## Equus caballus PrdX deacylase domain-containing protein 1 (LOC100052533)

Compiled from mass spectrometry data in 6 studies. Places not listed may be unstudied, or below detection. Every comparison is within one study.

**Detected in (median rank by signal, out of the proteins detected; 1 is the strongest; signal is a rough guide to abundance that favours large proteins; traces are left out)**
- right atrium [no. 870 of 3000 (1 study)]
- left ventricle [no. 940 of 2700 (1 study)]
- left atrium [no. 1100 of 2800 (2 studies, 1000 to 1200)]
- endometrium [no. 980 of 2000 (1 study)]
- myofibroblasts [no. 1400 of 3200 (1 study)]
- articular cartilage [no. 1400 of 3000 (1 study)]
- superficial digital flexor tendon [no. 1900 of 4600 (1 study)]
- common digital extensor tendon [no. 2100 of 3800 (1 study)]
- deep digital flexor tendon [no. 2200 of 3900 (1 study)]